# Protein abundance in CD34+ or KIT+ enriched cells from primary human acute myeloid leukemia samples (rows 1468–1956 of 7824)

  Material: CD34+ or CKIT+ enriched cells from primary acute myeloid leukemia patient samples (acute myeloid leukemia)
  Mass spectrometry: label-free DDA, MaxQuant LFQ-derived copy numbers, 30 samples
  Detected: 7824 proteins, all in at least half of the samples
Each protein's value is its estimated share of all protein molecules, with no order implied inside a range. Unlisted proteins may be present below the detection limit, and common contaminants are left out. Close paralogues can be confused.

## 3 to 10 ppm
  ABI1 (Abl interactor 1)
  ACAD9 (Complex I assembly factor ACAD9, mitochondrial)
  ACOT7 (Cytosolic acyl coenzyme A thioester hydrolase)
  ACSF3 (Malonate--CoA ligase ACSF3, mitochondrial)
  ACSL1 (Long-chain-fatty-acid--CoA ligase 1)
  ACYP1 (Acylphosphatase-1)
  ADD1 (Alpha-adducin)
  ADISSP (Adipose-secreted signaling protein)
  ADPRS (ADP-ribosylhydrolase ARH3)
  ADRM1 (Proteasomal ubiquitin receptor ADRM1)
  AHCYL1 (S-adenosylhomocysteine hydrolase-like protein 1)
  ALAD (Delta-aminolevulinic acid dehydratase)
  ALDH16A1 (Aldehyde dehydrogenase family 16 member A1)
  ALDH18A1 (Delta-1-pyrroline-5-carboxylate synthase)
  ALDH2 (Aldehyde dehydrogenase, mitochondrial)
  ALDH4A1 (Delta-1-pyrroline-5-carboxylate dehydrogenase, mitochondrial)
  ALDH5A1 (Succinate-semialdehyde dehydrogenase, mitochondrial)
  ALOX5AP (Arachidonate 5-lipoxygenase-activating protein)
  ANXA13 (Annexin A13)
  AP1S2 (AP-1 complex subunit sigma-2)
  AP2A1 (AP-2 complex subunit alpha-1)
  AP2A2 (AP-2 complex subunit alpha-2)
  AP2B1 (AP-2 complex subunit beta)
  APBB1IP (Amyloid beta A4 precursor protein-binding family B member 1-interacting protein)
  APIP (Methylthioribulose-1-phosphate dehydratase)
  APOBR (Apolipoprotein B receptor)
  APOO (MICOS complex subunit MIC26)
  APPL1 (DCC-interacting protein 13-alpha)
  ARF5 (ADP-ribosylation factor 5)
  ARFGAP2 (ADP-ribosylation factor GTPase-activating protein 2)
  ARHGAP45 (Rho GTPase-activating protein 45)
  ARHGEF6 (Rho guanine nucleotide exchange factor 6)
  ARL6IP1 (ADP-ribosylation factor-like protein 6-interacting protein 1)
  ARRB2 (Beta-arrestin-2)
  ASH2L (Set1/Ash2 histone methyltransferase complex subunit ASH2)
  ASPH (Aspartyl/asparaginyl beta-hydroxylase)
  ATAD1 (Outer mitochondrial transmembrane helix translocase)
  ATAD3B (ATPase family AAA domain-containing protein 3B)
  ATP6V0D1 (V-type proton ATPase subunit d 1)
  ATP6V1C1 (V-type proton ATPase subunit C 1)
  ATP6V1D (V-type proton ATPase subunit D)
  ATP6V1H (V-type proton ATPase subunit H)
  BCAS2 (Pre-mRNA-splicing factor SPF27)
  BCAT2 (Branched-chain-amino-acid aminotransferase, mitochondrial)
  BCCIP (BRCA2 and CDKN1A-interacting protein)
  BCKDHA (2-oxoisovalerate dehydrogenase subunit alpha, mitochondrial)
  BCL2L13 (Bcl-2-like protein 13)
  BDH1 (D-beta-hydroxybutyrate dehydrogenase, mitochondrial)
  BLOC1S2 (Biogenesis of lysosome-related organelles complex 1 subunit 2)
  BLVRA (Biliverdin reductase A)
  BPNT1 (3'(2'),5'-bisphosphate nucleotidase 1)
  BRI3BP (BRI3-binding protein)
  BRIX1 (Ribosome biogenesis protein BRX1 homolog)
  BSG (Basigin)
  CA1 (Carbonic anhydrase 1)
  CAD (Multifunctional protein CAD)
  CAPN2 (Calpain-2 catalytic subunit)
  CARHSP1 (Calcium-regulated heat-stable protein 1)
  CARS1 (Cysteine--tRNA ligase, cytoplasmic)
  CASP3 (Caspase-3)
  CASP6 (Caspase-6)
  CAST (Calpastatin)
  CCAR1 (Cell division cycle and apoptosis regulator protein 1)
  CCDC22 (Coiled-coil domain-containing protein 22)
  CCDC6 (Coiled-coil domain-containing protein 6)
  CD47 (Leukocyte surface antigen CD47)
  CD63 (CD63 antigen)
  CD99 (CD99 antigen)
  CDC73 (Parafibromin)
  CDK11B (Cyclin-dependent kinase 11B)
  CDK5RAP3 (CDK5 regulatory subunit-associated protein 3)
  CDKN2AIP (CDKN2A-interacting protein)
  CHCHD4 (Mitochondrial intermembrane space import and assembly protein 40)
  CHD4 (Chromodomain-helicase-DNA-binding protein 4)
  CHLSN (Protein cholesin)
  CHMP2A (Charged multivesicular body protein 2a)
  CHMP4A (Charged multivesicular body protein 4a)
  CHMP6 (Charged multivesicular body protein 6)
  CHORDC1 (Cysteine and histidine-rich domain-containing protein 1)
  CHP1 (Calcineurin B homologous protein 1)
  CLIC2 (Chloride intracellular channel protein 2)
  CLPP (ATP-dependent Clp protease proteolytic subunit, mitochondrial)
  CMAS (N-acylneuraminate cytidylyltransferase)
  CMBL (Carboxymethylenebutenolidase homolog)
  COA3 (Cytochrome c oxidase assembly factor 3 homolog, mitochondrial)
  COA6 (Cytochrome c oxidase assembly factor 6 homolog)
  COLGALT1 (Procollagen galactosyltransferase 1)
  COMMD10 (COMM domain-containing protein 10)
  COMMD2 (COMM domain-containing protein 2)
  COMMD3 (COMM domain-containing protein 3)
  COMMD9 (COMM domain-containing protein 9)
  COPG2 (Coatomer subunit gamma-2)
  COPS3 (COP9 signalosome complex subunit 3)
  COPS5 (COP9 signalosome complex subunit 5)
  COPS7B (COP9 signalosome complex subunit 7b)
  COQ5 (2-methoxy-6-polyprenyl-1,4-benzoquinol methylase, mitochondrial)
  COQ9 (Ubiquinone biosynthesis protein COQ9, mitochondrial)
  CORO1B (Coronin-1B)
  COX20 (Cytochrome c oxidase assembly protein COX20, mitochondrial)
  CPNE3 (Copine-3)
  CPSF2 (Cleavage and polyadenylation specificity factor subunit 2)
  CPT2 (Carnitine O-palmitoyltransferase 2, mitochondrial)
  CPVL (Probable serine carboxypeptidase CPVL)
  CREB1 (Cyclic AMP-responsive element-binding protein 1)
  CRLF3 (Cytokine receptor-like factor 3)
  CSDE1 (Cold shock domain-containing protein E1)
  CSTF3 (Cleavage stimulation factor subunit 3)
  CTBP1 (C-terminal-binding protein 1)
  CTBP2 (C-terminal-binding protein 2)
  CTNNBL1 (Beta-catenin-like protein 1)
  CTPS1 (CTP synthase 1)
  CTSA (Lysosomal protective protein)
  CUL3 (Cullin-3)
  CWC15 (Spliceosome-associated protein CWC15 homolog)
  CYB5R1 (NADH-cytochrome b5 reductase 1)
  CYRIA (CYFIP-related Rac1 interactor A)
  DAP3 (Small ribosomal subunit protein mS29)
  DARS2 (Aspartate--tRNA ligase, mitochondrial)
  DCTD (Deoxycytidylate deaminase)
  DCTN1 (Dynactin subunit 1)
  DCTN3 (Dynactin subunit 3)
  DCUN1D1 (DCN1-like protein 1)
  DDI2 (Protein DDI1 homolog 2)
  DDX18 (ATP-dependent RNA helicase DDX18)
  DDX19A (ATP-dependent RNA helicase DDX19A)
  DDX23 (Probable ATP-dependent RNA helicase DDX23)
  DERA (Deoxyribose-phosphate aldolase)
  DGLUCY (D-glutamate cyclase, mitochondrial)
  DHODH (Dihydroorotate dehydrogenase (quinone), mitochondrial)
  DHRS4 (Dehydrogenase/reductase SDR family member 4)
  DNAJC19 (Mitochondrial import inner membrane translocase subunit TIM14)
  DNAJC7 (DnaJ homolog subfamily C member 7)
  DNASE2 (Deoxyribonuclease-2-alpha)
  DNPEP (Aspartyl aminopeptidase)
  DNPH1 (5-hydroxymethyl-dUMP N-hydrolase)
  DPM3 (Dolichol-phosphate mannosyltransferase subunit 3)
  DPYSL5 (Dihydropyrimidinase-related protein 5)
  DRAP1 (Dr1-associated corepressor)
  DYNC1I2 (Cytoplasmic dynein 1 intermediate chain 2)
  EBNA1BP2 (Probable rRNA-processing protein EBP2)
  ECI2 (Enoyl-CoA delta isomerase 2)
  EHD3 (EH domain-containing protein 3)
  EIF2A (Eukaryotic translation initiation factor 2A)
  EIF4B (Eukaryotic translation initiation factor 4B)
  EIF4G1 (Eukaryotic translation initiation factor 4 gamma 1)
  EIF4G2 (Eukaryotic translation initiation factor 4 gamma 2)
  ELANE (Neutrophil elastase)
  EMG1 (Ribosomal RNA small subunit methyltransferase NEP1)
  ENOPH1 (Enolase-phosphatase E1)
  EPS15 (Epidermal growth factor receptor substrate 15)
  EPS15L1 (Epidermal growth factor receptor substrate 15-like 1)
  ERAP2 (Endoplasmic reticulum aminopeptidase 2)
  ERMP1 (Endoplasmic reticulum metallopeptidase 1)
  ETFDH (Electron transfer flavoprotein-ubiquinone oxidoreductase, mitochondrial)
  EXOSC1 (Exosome complex component CSL4)
  EXOSC10 (Exosome complex component 10)
  EXOSC4 (Exosome complex component RRP41)
  EXOSC6 (Exosome complex component MTR3)
  EXOSC7 (Exosome complex component RRP42)
  EXOSC8 (Exosome complex component RRP43)
  FAHD2B (Oxaloacetate tautomerase FAHD2B, mitochondrial)
  FAM107B (Protein FAM107B)
  FAM120A (Constitutive coactivator of PPAR-gamma-like protein 1)
  FAM136A (Protein FAM136A)
  FASN (Fatty acid synthase)
  FKBP8 (Peptidyl-prolyl cis-trans isomerase FKBP8)
  FLOT1 (Flotillin-1)
  FRG1 (Protein FRG1)
  FUNDC2 (FUN14 domain-containing protein 2)
  FXN (Frataxin, mitochondrial)
  G3BP2 (Ras GTPase-activating protein-binding protein 2)
  GABPA (GA-binding protein alpha chain)
  GATD1 (Glutamine amidotransferase-like class 1 domain-containing protein 1)
  GCN1 (Stalled ribosome sensor GCN1)
  GFM1 (Elongation factor G, mitochondrial)
  GIT2 (ARF GTPase-activating protein GIT2)
  GLS (Glutaminase kidney isoform, mitochondrial)
  GLYR1 (Cytokine-like nuclear factor N-PAC)
  GMFB (Glia maturation factor beta)
  GMPR2 (GMP reductase 2)
  GNA12 (Guanine nucleotide-binding protein subunit alpha-12)
  GPS1 (COP9 signalosome complex subunit 1)
  GSTM1 (Glutathione S-transferase Mu 1)
  GSTM2 (Glutathione S-transferase Mu 2)
  GTPBP4 (GTP-binding protein 4)
  GUSB (Beta-glucuronidase)
  HACD3 (Very-long-chain (3R)-3-hydroxyacyl-CoA dehydratase 3)
  HAGH (Hydroxyacylglutathione hydrolase, mitochondrial)
  HCFC1 (Host cell factor 1)
  HDHD2 (Haloacid dehalogenase-like hydrolase domain-containing protein 2)
  HDHD5 (Haloacid dehalogenase-like hydrolase domain-containing 5)
  HDLBP (Vigilin)
  HLA-DQA2 (HLA class II histocompatibility antigen, DQ alpha 2 chain)
  HMBS (Porphobilinogen deaminase)
  HMGN5 (High mobility group nucleosome-binding domain-containing protein 5)
  HMOX2 (Heme oxygenase 2)
  IARS2 (Isoleucine--tRNA ligase, mitochondrial)
  IDH3B (Isocitrate dehydrogenase [NAD] subunit beta, mitochondrial)
  IDH3G (Isocitrate dehydrogenase [NAD] subunit gamma, mitochondrial)
  IFI35 (Interferon-induced 35 kDa protein)
  IGHG3 (Immunoglobulin heavy constant gamma 3)
  IL16 (Pro-interleukin-16)
  IL18 (Interleukin-18)
  ILK (Scaffold protein ILK)
  ILKAP (Integrin-linked kinase-associated serine/threonine phosphatase 2C)
  INPP5D (Phosphatidylinositol 3,4,5-trisphosphate 5-phosphatase 1)
  ISG15 (Ubiquitin-like protein ISG15)
  ISOC2 (Isochorismatase domain-containing protein 2)
  JPT1 (Jupiter microtubule associated homolog 1)
  KDM1A (Lysine-specific histone demethylase 1A)
  KGD4 (Alpha-ketoglutarate dehydrogenase component 4)
  KIF2A (Kinesin-like protein KIF2A)
  KPNA3 (Importin subunit alpha-4)
  LAGE3 (EKC/KEOPS complex subunit LAGE3)
  LAMTOR2 (Ragulator complex protein LAMTOR2)
  LAMTOR4 (Ragulator complex protein LAMTOR4)
  LCP2 (Lymphocyte cytosolic protein 2)
  LIG3 (DNA ligase 3)
  LNPEP (Leucyl-cystinyl aminopeptidase)
  LPXN (Leupaxin)
  LRCH4 (Leucine-rich repeat and calponin homology domain-containing protein 4)
  LYAR (Cell growth-regulating nucleolar protein)
  LZTFL1 (Leucine zipper transcription factor-like protein 1)
  MACROD1 (ADP-ribose glycohydrolase MACROD1)
  MAD2L1 (Mitotic spindle assembly checkpoint protein MAD2A)
  MANBA (Beta-mannosidase)
  MAP1S (Microtubule-associated protein 1S)
  MAP2K2 (Dual specificity mitogen-activated protein kinase kinase 2)
  MAP4 (Microtubule-associated protein 4)
  MAPK3 (Mitogen-activated protein kinase 3)
  MAPKAPK2 (MAP kinase-activated protein kinase 2)
  MARS1 (Methionine--tRNA ligase, cytoplasmic)
  MCCC1 (Methylcrotonoyl-CoA carboxylase subunit alpha, mitochondrial)
  MCFD2 (Multiple coagulation factor deficiency protein 2)
  MEMO1 (Protein MEMO1)
  METAP1 (Methionine aminopeptidase 1)
  METAP2 (Methionine aminopeptidase 2)
  METTL26 (Methyltransferase-like 26)
  METTL3 (N(6)-adenosine-methyltransferase catalytic subunit METTL3)
  MIEN1 (Migration and invasion enhancer 1)
  MOB4 (MOB-like protein phocein)
  MPP1 (55 kDa erythrocyte membrane protein)
  MRPL1 (Large ribosomal subunit protein uL1m)
  MRPL11 (Large ribosomal subunit protein uL11m)
  MRPL13 (Large ribosomal subunit protein uL13m)
  MRPL17 (Large ribosomal subunit protein bL17m)
  MRPL23 (Large ribosomal subunit protein uL23m)
  MRPL24 (Large ribosomal subunit protein uL24m)
  MRPL37 (Large ribosomal subunit protein mL37)
  MRPL41 (Large ribosomal subunit protein mL41)
  MRPL43 (Large ribosomal subunit protein mL43)
  MRPL44 (Large ribosomal subunit protein mL44)
  MRPL53 (Large ribosomal subunit protein mL53)
  MRPL9 (Large ribosomal subunit protein bL9m)
  MRPS11 (Small ribosomal subunit protein uS11m)
  MRPS18B (Small ribosomal subunit protein mS40)
  MRPS22 (Small ribosomal subunit protein mS22)
  MRPS27 (Small ribosomal subunit protein mS27)
  MRPS7 (Small ribosomal subunit protein uS7m)
  MRTO4 (mRNA turnover protein 4 homolog)
  MSH2 (DNA mismatch repair protein Msh2)
  MSH6 (DNA mismatch repair protein Msh6)
  MSI2 (RNA-binding protein Musashi homolog 2)
  MTREX (Exosome RNA helicase MTR4)
  MTX1 (Metaxin-1)
  MYG1 (MYG1 exonuclease)
  MYO18A (Unconventional myosin-XVIIIa)
  MYO1F (Unconventional myosin-If)
  NAA15 (N-alpha-acetyltransferase 15, NatA auxiliary subunit)
  NCBP2 (Nuclear cap-binding protein subunit 2)
  NDUFB7 (NADH dehydrogenase [ubiquinone] 1 beta subcomplex subunit 7)
  NDUFV3 (NADH dehydrogenase [ubiquinone] flavoprotein 3, mitochondrial)
  NENF (Neudesin)
  NIT1 (Deaminated glutathione amidase)
  NME3 (Nucleoside diphosphate kinase 3)
  NMT1 (Glycylpeptide N-tetradecanoyltransferase 1)
  NOP2 (28S rRNA (cytosine(4447)-C(5))-methyltransferase)
  NPLOC4 (Nuclear protein localization protein 4 homolog)
  NPM3 (Nucleoplasmin-3)
  NRAS (GTPase NRas)
  NSDHL (Sterol-4-alpha-carboxylate 3-dehydrogenase, decarboxylating)
  NT5C (5'(3')-deoxyribonucleotidase, cytosolic type)
  NUBP1 (Cytosolic Fe-S cluster assembly factor NUBP1)
  NUBP2 (Cytosolic Fe-S cluster assembly factor NUBP2)
  NUDCD1 (NudC domain-containing protein 1)
  NUDT1 (Oxidized purine nucleoside triphosphate hydrolase)
  NUDT16 (U8 snoRNA-decapping enzyme)
  NUP37 (Nucleoporin Nup37)
  NUP54 (Nucleoporin p54)
  NUP62 (Nuclear pore glycoprotein p62)
  NXF1 (Nuclear RNA export factor 1)
  OPA1 (Dynamin-like GTPase OPA1, mitochondrial)
  OSGEP (tRNA N6-adenosine threonylcarbamoyltransferase)
  OXCT1 (Succinyl-CoA:3-ketoacid coenzyme A transferase 1, mitochondrial)
  P0DOX8 (Immunoglobulin lambda-1 light chain)
  PABPN1L (Embryonic polyadenylate-binding protein 2)
  PAK3 (Serine/threonine-protein kinase PAK 3)
  PAPSS1 (Bifunctional 3'-phosphoadenosine 5'-phosphosulfate synthase 1)
  PCCB (Propionyl-CoA carboxylase beta chain, mitochondrial)
  PCK2 (Phosphoenolpyruvate carboxykinase [GTP], mitochondrial)
  PDCL3 (Phosducin-like protein 3)
  PDHX (Pyruvate dehydrogenase protein X component, mitochondrial)
  PDS5B (Sister chromatid cohesion protein PDS5 homolog B)
  PEF1 (Peflin)
  PEPD (Xaa-Pro dipeptidase)
  PEX11B (Peroxisomal membrane protein 11B)
  PFAS (Phosphoribosylformylglycinamidine synthase)
  PICALM (Phosphatidylinositol-binding clathrin assembly protein)
  PIK3R1 (Phosphatidylinositol 3-kinase regulatory subunit alpha)
  PIP4K2A (Phosphatidylinositol 5-phosphate 4-kinase type-2 alpha)
  PITHD1 (PITH domain-containing protein 1)
  PITRM1 (Presequence protease, mitochondrial)
  PLAA (Phospholipase A-2-activating protein)
  PLEC (Plectin)
  PLRG1 (Pleiotropic regulator 1)
  PNPO (Pyridoxine-5'-phosphate oxidase)
  POLDIP3 (Polymerase delta-interacting protein 3)
  POLR2C (DNA-directed RNA polymerase II subunit RPB3)
  POLR2D (DNA-directed RNA polymerase II subunit RPB4)
  POLR2L (DNA-directed RNA polymerases I, II, and III subunit RPABC5)
  PPAT (Amidophosphoribosyltransferase)
  PPM1A (Protein phosphatase 1A)
  PPP1R14B (Protein phosphatase 1 regulatory subunit 14B)
  PPP1R8 (Nuclear inhibitor of protein phosphatase 1)
  PPP4C (Serine/threonine-protein phosphatase 4 catalytic subunit)
  PPP5C (Serine/threonine-protein phosphatase 5)
  PQBP1 (Polyglutamine-binding protein 1)
  PRCP (Lysosomal Pro-X carboxypeptidase)
  PRKACA (cAMP-dependent protein kinase catalytic subunit alpha)
  PRKCD (Protein kinase C delta type)
  PRKRA (Interferon-inducible double-stranded RNA-dependent protein kinase activator A)
  PRMT5 (Protein arginine N-methyltransferase 5)
  PRPF3 (U4/U6 small nuclear ribonucleoprotein Prp3)
  PRPF31 (U4/U6 small nuclear ribonucleoprotein Prp31)
  PRPF38A (Pre-mRNA-splicing factor 38A)
  PRPF4 (U4/U6 small nuclear ribonucleoprotein Prp4)
  PRPF40A (Pre-mRNA-processing factor 40 homolog A)
  PRPF6 (Pre-mRNA-processing factor 6)
  PRPS1 (Ribose-phosphate pyrophosphokinase 1)
  PRPSAP2 (Phosphoribosyl pyrophosphate synthase-associated protein 2)
  PRSS57 (Serine protease 57)
  PSMD14 (26S proteasome non-ATPase regulatory subunit 14)
  PSME3IP1 (PSME3-interacting protein)
  PTER (N-acetyltaurine hydrolase)
  PTGES2 (Prostaglandin E synthase 2)
  PTMS (Parathymosin)
  PTPN1 (Tyrosine-protein phosphatase non-receptor type 1)
  PTPN11 (Tyrosine-protein phosphatase non-receptor type 11)
  PTPN7 (Tyrosine-protein phosphatase non-receptor type 7)
  PUS1 (Pseudouridylate synthase 1 homolog)
  PYGB (Glycogen phosphorylase, brain form)
  PYGM (Glycogen phosphorylase, muscle form)
  QDPR (Dihydropteridine reductase)
  RAB27B (Ras-related protein Rab-27B)
  RAB35 (Ras-related protein Rab-35)
  RAB37 (Ras-related protein Rab-37)
  RAB5B (Ras-related protein Rab-5B)
  RAB9A (Ras-related protein Rab-9A)
  RAP1GDS1 (Rap1 GTPase-GDP dissociation stimulator 1)
  RAP2B (Ras-related protein Rap-2b)
  RASSF2 (Ras association domain-containing protein 2)
  RAVER1 (Ribonucleoprotein PTB-binding 1)
  RBM25 (RNA-binding protein 25)
  RCN2 (Reticulocalbin-2)
  RELA (Transcription factor p65)
  RFC2 (Replication factor C subunit 2)
  RFC3 (Replication factor C subunit 3)
  RFLNB (Refilin-B)
  RMDN1 (Regulator of microtubule dynamics protein 1)
  RNF114 (E3 ubiquitin-protein ligase RNF114)
  RO60 (RNA-binding protein RO60)
  RPE (Ribulose-phosphate 3-epimerase)
  RPIA (Ribose-5-phosphate isomerase)
  RRP1 (Ribosomal RNA processing protein 1 homolog A)
  RRP9 (U3 small nucleolar RNA-interacting protein 2)
  RRS1 (Ribosome biogenesis regulatory protein homolog)
  RUFY1 (RUN and FYVE domain-containing protein 1)
  RUNX1 (Runt-related transcription factor 1)
  SACM1L (Phosphatidylinositol-3-phosphatase SAC1)
  SAFB (Scaffold attachment factor B1)
  SAP30BP (SAP30-binding protein)
  SART3 (Spliceosome associated factor 3, U4/U6 recycling protein)
  SCAMP1 (Secretory carrier-associated membrane protein 1)
  SCAMP2 (Secretory carrier-associated membrane protein 2)
  SCAMP3 (Secretory carrier-associated membrane protein 3)
  SCFD1 (Sec1 family domain-containing protein 1)
  SCO1 (Protein SCO1 homolog, mitochondrial)
  SDHC (Succinate dehydrogenase cytochrome b560 subunit, mitochondrial)
  SEC23A (Protein transport protein Sec23A)
  SELENOF (Selenoprotein F)
  SEPHS1 (Selenide, water dikinase 1)
  SERF2 (Small EDRK-rich factor 2)
  SF3A2 (Splicing factor 3A subunit 2)
  SF3B4 (Splicing factor 3B subunit 4)
  SKAP2 (Src kinase-associated phosphoprotein 2)
  SLC25A12 (Electrogenic aspartate/glutamate antiporter SLC25A12, mitochondrial)
  SMAP2 (Stromal membrane-associated protein 2)
  SMARCA2 (SWI/SNF-related matrix-associated actin-dependent regulator of chromatin subfamily A member 2)
  SMARCB1 (SWI/SNF-related matrix-associated actin-dependent regulator of chromatin subfamily B member 1)
  SMARCD2 (SWI/SNF-related matrix-associated actin-dependent regulator of chromatin subfamily D member 2)
  SMIM24 (Small integral membrane protein 24)
  SMNDC1 (Survival of motor neuron-related-splicing factor 30)
  SNAP29 (Synaptosomal-associated protein 29)
  SNX1 (Sorting nexin-1)
  SPAG7 (Sperm-associated antigen 7)
  SPCS2 (Signal peptidase complex subunit 2)
  SPTLC1 (Serine palmitoyltransferase 1)
  SRP19 (Signal recognition particle 19 kDa protein)
  SRP54 (Signal recognition particle subunit SRP54)
  SSU72 (RNA polymerase II subunit A C-terminal domain phosphatase SSU72)
  STAT1 (Signal transducer and activator of transcription 1-alpha/beta)
  STAT3 (Signal transducer and activator of transcription 3)
  STK10 (Serine/threonine-protein kinase 10)
  STK25 (Serine/threonine-protein kinase 25)
  STRBP (Spermatid perinuclear RNA-binding protein)
  STRN (Striatin)
  STT3B (Dolichyl-diphosphooligosaccharide--protein glycosyltransferase subunit STT3B)
  STXBP2 (Syntaxin-binding protein 2)
  SUMF2 (Inactive C-alpha-formylglycine-generating enzyme 2)
  SURF4 (Surfeit locus protein 4)
  SWAP70 (Switch-associated protein 70)
  SYK (Tyrosine-protein kinase SYK)
  SYNGR1 (Synaptogyrin-1)
  SYNGR2 (Synaptogyrin-2)
  SYTL1 (Synaptotagmin-like protein 1)
  SZRD1 (SUZ RNA-binding domain-containing)
  TAF15 (TATA-binding protein-associated factor 2N)
  TBC1D13 (TBC1 domain family member 13)
  TCERG1 (Transcription elongation regulator 1)
  TCOF1 (Treacle protein)
  THOC3 (THO complex subunit 3)
  THOC6 (THO complex subunit 6)
  TIA1 (Cytotoxic granule associated RNA binding protein TIA1)
  TIPRL (TIP41-like protein)
  TKTL2 (Transketolase-like protein 2)
  TM9SF2 (Transmembrane 9 superfamily member 2)
  TMCO1 (Calcium load-activated calcium channel)
  TMED4 (Transmembrane emp24 domain-containing protein 4)
  TMEM126A (Transmembrane protein 126A)
  TMEM167A (Protein kish-A)
  TMX3 (Protein disulfide-isomerase TMX3)
  TMX4 (Thioredoxin-related transmembrane protein 4)
  TNFAIP8 (Tumor necrosis factor alpha-induced protein 8)
  TNFAIP8L2 (Tumor necrosis factor alpha-induced protein 8-like protein 2)
  TNPO1 (Transportin-1)
  TOMM34 (Mitochondrial import receptor subunit TOM34)
  TOMM40 (Mitochondrial import receptor subunit TOM40 homolog)
  TOP2A (DNA topoisomerase 2-alpha)
  TOR4A (Torsin-4A)
  TP53RK (EKC/KEOPS complex subunit TP53RK)
  TPMT (Thiopurine S-methyltransferase)
  TRA2A (Transformer-2 protein homolog alpha)
  TRIAP1 (TP53-regulated inhibitor of apoptosis 1)
  TRIM21 (E3 ubiquitin-protein ligase TRIM21)
  TRIR (Telomerase RNA component interacting RNase)
  TRNT1 (CCA tRNA nucleotidyltransferase 1, mitochondrial)
  TSFM (Elongation factor Ts, mitochondrial)
  TSNAX (Translin-associated protein X)
  TTC1 (Tetratricopeptide repeat protein 1)
  TUBG1 (Tubulin gamma-1 chain)
  TXN2 (Thioredoxin, mitochondrial)
  TYMP (Thymidine phosphorylase)
  U2SURP (U2 snRNP-associated SURP motif-containing protein)
  UBA6 (Ubiquitin-like modifier-activating enzyme 6)
  UBA7 (Ubiquitin-like modifier-activating enzyme 7)
  UBE2E3 (Ubiquitin-conjugating enzyme E2 E3)
  UBLCP1 (Ubiquitin-like domain-containing CTD phosphatase 1)
  UBQLN1 (Ubiquilin-1)
  UBQLN4 (Ubiquilin-4)
  UFD1 (Ubiquitin recognition factor in ER-associated degradation protein 1)
  UFL1 (E3 UFM1-protein ligase 1)
  UMPS (Uridine 5'-monophosphate synthase)
  UNC13D (Protein unc-13 homolog D)
  UPF1 (Regulator of nonsense transcripts 1)
  UQCC2 (Ubiquinol-cytochrome c reductase complex assembly factor 2)
  URM1 (Ubiquitin-related modifier 1)
  VPS26B (Vacuolar protein sorting-associated protein 26B)
  WASF2 (Actin-binding protein WASF2)
  WDR12 (Ribosome biogenesis protein WDR12)
  WDR18 (WD repeat-containing protein 18)
  WDR77 (Methylosome protein WDR77)
  WRNIP1 (ATPase WRNIP1)
  YKT6 (Synaptobrevin homolog YKT6)
  YRDC (Threonylcarbamoyl-AMP synthase)
  YY2 (Transcription factor YY2)
  ZC3H15 (Zinc finger CCCH domain-containing protein 15)
  ZC3HAV1 (Zinc finger CCCH-type antiviral protein 1)
  ZNF428 (Zinc finger protein 428)
  ZNF512 (Zinc finger protein 512)